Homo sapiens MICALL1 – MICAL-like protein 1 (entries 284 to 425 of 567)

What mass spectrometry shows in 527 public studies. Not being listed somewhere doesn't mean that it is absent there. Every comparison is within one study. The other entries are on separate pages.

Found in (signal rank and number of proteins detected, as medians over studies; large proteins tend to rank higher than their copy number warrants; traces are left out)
- induced hepatocytes  #3700 of 5900 (1 study)
- U1 cells (Homo sapiens with Human immunodeficiency virus 1)  #3900 of 6400 (1 study)
- AML cells  #3600 of 5700 (1 study)
- HT-29 cells  #4600 of 9100 (3 studies, 2900 to 5700)
- Calu-3 cells  #4200 of 7400 (2 studies, 3900 to 4500)
- KCNR cells  #4500 of 8700 (1 study)
- DLD-1 cells  #4600 of 8900 (3 studies, 1800 to 5700)
- Hep3B2.1-7 cells  #3900 of 6600 (1 study)
- NCI-H292 cells  #3800 of 6000 (1 study)
- Huh7 cells (Homo sapiens with MERS coronavirus)  #4100 of 6900 (1 study)
- microglia  #4200 of 7200 (1 study)
- HEK293T cells (Homo sapiens with Severe acute respiratory syndrome coronavirus 2)  #3600 of 5200 (1 study)
- U937 cells  #4000 of 6400 (1 study)
- HAP1 cells  #4200 of 7200 (8 studies, middle half 3300 to 5100)
- Huh7 cells (Homo sapiens with Severe acute respiratory syndrome coronavirus 2)  #4300 of 7600 (1 study)
- T cells  #3600 of 5100 (1 study)
- mobilized peripheral blood CD34+ cells  #4600 of 8300 (1 study)
- synovial membrane  #4200 of 7000 (1 study)
- pancreatic stroma  #3700 of 5300 (1 study)
- cholangiocytes  #4400 of 7500 (1 study)
- DKFZ-BT66 cells  #3900 of 5700 (1 study)
- SW480 cells  #4700 of 8500 (3 studies, 4200 to 5300)
- A549 cells (Homo sapiens with Influenza A virus)  #4800 of 8800 (2 studies, 4000 to 5600)
- HL-60 cells  #3900 of 5900 (1 study)
- MIA PaCa-2 cells  #4200 of 6800 (5 studies, 4000 to 4900)
- iPSC-derived dopaminergic neurons  #4800 of 8800 (1 study)
- Jurkat cells  #4500 of 7600 (6 studies, 2400 to 5200)
- H1299 cells  #4500 of 7500 (2 studies, 3500 to 5400)
- HEK293 Flp-In cells  #4700 of 8400 (1 study)
- pancreatic cancer cells  #4300 of 7000 (2 studies, 3500 to 5200)
- cancer-associated fibroblasts  #4200 of 6700 (2 studies, 3900 to 4600)
- KM12L4a cells  #3900 of 5600 (1 study)
- SW620 cells  #4600 of 7900 (1 study)
- MCF7 and T47D cells  #4500 of 7400 (1 study)
- A549-hACE2 cells (Homo sapiens with Severe acute respiratory syndrome coronavirus 2)  #4300 of 6700 (1 study)
- H441 cells  #4600 of 7700 (2 studies, 4100 to 5100)
- NCI-H1975 cells  #4700 of 7900 (1 study)
- neural progenitor cells  #4000 of 5700 (1 study)
- 22Rv1 cells  #4500 of 7000 (2 studies, 4200 to 4700)
- cardiac organoids  #4300 of 6600 (1 study)
- T-ALL cells  #4600 of 7500 (1 study)
- peripheral blood mononuclear cells  #4200 of 6300 (1 study)
- iPSC-derived cardiomyocytes  #4300 of 6500 (3 studies, 1600 to 4900)
- A549-hACE2 cells  #4400 of 6700 (1 study)
- LNCaP cells  #5000 of 8800 (1 study)
- MV4-11 cells  #5000 of 8400 (2 studies, 4900 to 5000)
- cultured cancer cells  #4900 of 8300 (1 study)
- SK-MEL-2 cells  #4400 of 6600 (1 study)
- HepG2 cells  #4900 of 7800 (9 studies, middle half 3600 to 5000)
- Flp-In 293 cells  #4900 of 7700 (1 study)
- trophectoderm-like cells  #5200 of 8600 (1 study)
- colon organoids  #4900 of 7500 (1 study)
- exocrine pancreas  #4700 of 6700 (1 study)
- BE(2)-C cells  #4900 of 7400 (1 study)
- patient-derived tumoroids  #4600 of 6600 (1 study)
- LP-1 cells  #5200 of 8100 (1 study)
- leukemic stem/progenitor cells  #5100 of 7800 (1 study)
- LS1034 cells  #5200 of 7900 (1 study)
- PANC-1 cells  #5300 of 8200 (2 studies, 5200 to 5400)
- NCI-H660 cells  #5700 of 9500 (1 study)
- Ewing sarcoma cells  #5100 of 7300 (1 study)
- T-REx-293 cells  #5600 of 8900 (1 study)
- IMR-90 cells  #5100 of 7500 (1 study)
- SU.86.86 cells  #5300 of 7900 (1 study)
- PC-3 cells  #5200 of 7600 (3 studies, 3700 to 5400)
- SK-N-BE(2) cells  #5200 of 7600 (1 study)
- medulloblastoma  #5600 of 8200 (1 study)
- medulloblastoma tumor  #5700 of 8300 (1 study)
- SW1463 cells  #5900 of 8600 (1 study)
- prefrontal cortex  #6000 of 8500 (1 study)
- Merkel cell carcinoma xenograft tumor (Homo sapiens with Mus musculus)  #7200 of 11000 (1 study)

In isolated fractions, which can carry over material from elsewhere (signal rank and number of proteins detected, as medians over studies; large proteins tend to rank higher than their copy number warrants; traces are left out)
- HEK293T cells, extracellular vesicles  #450 of 4200 (1 study)
- iPSC-derived astrocytes, extracellular vesicles (Homo sapiens with JC polyomavirus)  #1000 of 3600 (1 study)
- iPSC-derived astrocytes, extracellular vesicles  #1100 of 3600 (1 study)
- fibroblasts, organelles (Homo sapiens with Murine respirovirus)  #1500 of 6700 (1 study)
- fibroblasts, organelles  #1700 of 6700 (1 study)
- glioblastoma cells, mitochondria-associated membranes  #2100 of 7500 (1 study)

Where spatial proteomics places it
- cytosol, including cytoskeleton  HCC827 cells, U251 cells
- plasma membrane (UniProt gives recycling endosome membrane and late endosome membrane)  THP-1 cells

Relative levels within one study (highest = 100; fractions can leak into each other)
- BT-549 cells 100, HCC1937 cells 99, HCC1569 cells 92, HCC1187 cells 81, down to LCC2 cells 41
- HCC1143 cells 100, BT-20 cells 92, CAL-51 cells 84, SUM149PT cells 61, down to HCC1419 cells 34
- BT-549 cells 100, HCC1937 cells 85, HCC1599 cells 77, MDA-MB-468 cells 74, down to MDA-MB-231 cells 46
- hepatic stellate cells 100, liver sinusoidal endothelial cells 66, Kupffer cells 11
- foreskin fibroblasts 100, embryoid bodies 74, induced pluripotent stem cells 52
- RKO cells 100, induced pluripotent stem cells 60, HT-29 cells 53
- embryoid bodies 100, foreskin fibroblasts 86, embryonic stem cells 45
- CAL-33 cells 100, HEK293T cells 46, Jurkat cells 18, SK-N-AS cells 13
- U2OS cells 100, RPE1 cells 77, HEK293T cells 62, HCT116 cells 19
- HLF cells 100, HLE cells 78, SNU-387 cells 57, HuH-6 cells 52, down to HuH-1 cells 7
- SK-MEL-147 cells 100, LPS141 cells 55, BLM cells 38, A431 cells 35, down to SK-MEL-2 cells 14
- HPAC cells 100, SW1990 cells 71, AsPC-1 cells 36, MIA PaCa-2 cells 19, down to Panc 10.05 cells 15
- HLF cells 100, HLE cells 78, SNU-387 cells 58, Huh-6 cells 52, down to HuH-1 cells 7
- NOMO-1 cells 100, K562 cells 31, MOLM-16 cells 27

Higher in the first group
- gemcitabine (20 nM, 24 h) vs untreated — human A375 melanoma cells — 1.7x (n=3)
- riboflavin-deficient vs 1 µM riboflavin medium, 144 h — human A375 melanoma cells — 1.6x (n=5)
- actinomycin D + nutlin-3a vs untreated — human A549 lung carcinoma cells (lysate) — 4.1x (n=3)
- bleomycin (60 ug/mL, 72 h) vs DMSO control — human A549 lung adenocarcinoma cells — 1.9x (n=5)
- cisplatin vs dimethylformamide vehicle — human A549 lung carcinoma cells — 2x (n=5)
- ML-792 (SUMOi) vs DMSO, 24 h after induction — chromatin fraction of human BLaER1 cells — 5x (n=3)
- BT-549 triple-negative breast cancer cells vs non-tumorigenic MCF-10A cells — human BT-549 breast cancer cells vs human MCF-10A breast epithelial cells — 4.9x (n=9)
- SARS-CoV-2 infection (24 h) vs mock — human Calu-3 cells — 1.5x (n=3)
- embryoid bodies vs iPSCs — embryoid bodies differentiated from human hi12 iPSCs vs human hi12 induced pluripotent stem cells — 1.4x (n=3)
- embryoid body differentiation vs undifferentiated stem cells — embryoid bodies differentiated from human HS980 embryonic stem cells vs human HS980 embryonic stem cells — 2.2x (n=3)
- E326K GCase overexpression vs empty vector — human Flp-In T-REx HEK293 cells inducibly expressing V5-FLAG-tagged GCase or empty vector — 1.3x (n=2)
- MRPS27 knockout vs wild type — human HEK293 cells — 2.1x (n=4)
- HNF4A DNA-binding domain deletion vs wild type, at day 16 — immature hepatocytes (day 16 of differentiation) derived from human embryonic stem cells — quantified only in Day 16 DBD mutant (n=4)
- Ngn2-induced neurons (18 days) vs hiPSCs — human hiPSC-derived Ngn2-induced neurons vs human hiPSCs — 4.5x (n=2)
- day 1 vs day 0 of neuronal differentiation — H9 human embryonic stem cells differentiating into induced neurons by NGN2 induction — 1.6x (n=2)
- day 2 vs day 0 of neuronal differentiation — H9 human embryonic stem cells differentiating into induced neurons by NGN2 induction — 2.3x (n=2)
- day 4 vs day 0 of neuronal differentiation — H9 human embryonic stem cells differentiating into induced neurons by NGN2 induction — 2.1x (n=2)
- day 6 vs day 0 of neuronal differentiation — H9 human embryonic stem cells differentiating into induced neurons by NGN2 induction — 1.8x (n=2); this study has 3 more such comparisons
- day 7 of neuronal induction vs undifferentiated iPSCs — human iPSC-derived cells carrying doxycycline-inducible NGN2, cultured feeder-free — 3x (n=3)
- day 14 of neuronal induction vs undifferentiated iPSCs — human iPSC-derived cells carrying doxycycline-inducible NGN2, cultured feeder-free — 3.2x (n=3)
- day 17 of differentiation vs day 0 — human induced pluripotent stem cells differentiated into keratinocytes in culture — 2.6x (n=5)
- day 3 of neuronal differentiation vs undifferentiated iPSCs — human KOLF2.1J iPSCs differentiated into neurons in culture — 1.9x (n=5)
- day 7 of neuronal differentiation vs undifferentiated iPSCs — human KOLF2.1J iPSCs differentiated into neurons in culture — 2.2x (n=5)
- day 10 of neuronal differentiation vs undifferentiated iPSCs — human KOLF2.1J iPSCs differentiated into neurons in culture — 2.3x (n=5)
- day 14 of neuronal differentiation vs undifferentiated iPSCs — human KOLF2.1J iPSCs differentiated into neurons in culture — 2.4x (n=5); this study has 2 more such comparisons
- day 5 vs day 3 of doxycycline-induced NGN3 differentiation — human NGN3-inducible iPSC-derived neurons (NGN3m line) differentiated in culture — 2.5x (n=3)
- chronic BRAF-inhibitor resistant vs parental, both DMSO-treated — human K029A melanoma cells — 1.8x (n=3)
- hepatocellular carcinoma tumor vs adjacent non-tumor tissue — liver tissue from patients with hepatocellular carcinoma — 1.9x (n=124)
- 10 nM R1881 vs ethanol vehicle — human LNCaP cells grown in charcoal-stripped serum medium — 1.5x (n=3)
- day 15 of differentiation vs day 0, wild type — human LUHMES cells differentiated towards neurons in culture — 3.7x (n=3)
- squamous cell carcinoma vs adenocarcinoma — early-stage non-small cell lung cancer tumours — 1.5x (n=32)
- long-term estrogen-deprived (LTED) vs parental, both serum-starved and unstimulated — human MCF7 breast cancer cells — 1.7x (n=3)
- long-term estrogen deprivation vs parental regular medium — human MCF7 breast cancer cells — 1.7x (n=3)
- palbociclib (7 days) vs DMSO, in serum-containing medium — human MDA-MB-231 breast cancer cells — 1.5x (n=2)
- palbociclib (7 days) vs DMSO, serum-free medium for the last 24 h — human MDA-MB-231 breast cancer cells — 1.4x (n=3)
- M1 polarization (LPS + IFN-gamma) vs M2 polarization (IL-4 + IL-13) — in vitro polarized macrophages derived from blood monocytes of healthy donors — 2.4x (n=3)
- wheldone (1 µM, 24 h) vs DMSO — human OV231 ovarian cancer cells — 1.8x (n=3)
- sotorasib plus JWJ-01-306 vs sotorasib alone (3 days) — human pancreatic ductal adenocarcinoma cells — 1.5x (n=3)
- β-boswellic acid (50 µM, 48 h) vs untreated — human PC-3 prostate cancer cells — 1.9x (n=3)
- differentiated vs undifferentiated, wild type — human SH-SY5Y neuroblastoma cells — 2.1x (n=3)
- FT671 vs DMSO, undifferentiated — human SH-SY5Y neuroblastoma cells — 1.7x (n=3)
- Nutlin-3a (24 h) vs DMSO, in parental cells — human U2OS osteosarcoma cells — 1.6x (n=10)
- Nutlin-3a (24 h) vs DMSO, in RFX7 knock-out cells — human U2OS osteosarcoma cells — 1.6x (n=10)
- etoposide-resistant WERI-ETOR vs parental WERI-RB1 — human WERI-RB1 retinoblastoma cells — 2.1x (n=5)

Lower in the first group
- 6 Gy irradiation (48 h) vs untreated, in PBRM1 knockout cells — human 1BR3-hTERT immortalized fibroblasts — 1.3x (n=2)
- 22Rv1 prostate cancer cells vs benign RWPE-1 cells, both in MEM — human 22Rv1 prostate cancer cells vs human RWPE-1 benign prostate epithelial cells — 2.1x (n=3)
- HIV-1 and SARS-CoV-2 co-infection vs mock — primary human brain astrocytes cultured from healthy cortical tissue — 1.4x (n=3)
- EBV infection (2 days) vs uninfected — primary B cells isolated from human peripheral blood and cultured — 1.4x (n=3)
- EBV infection (4 days) vs uninfected — primary B cells isolated from human peripheral blood and cultured — 1.4x (n=3)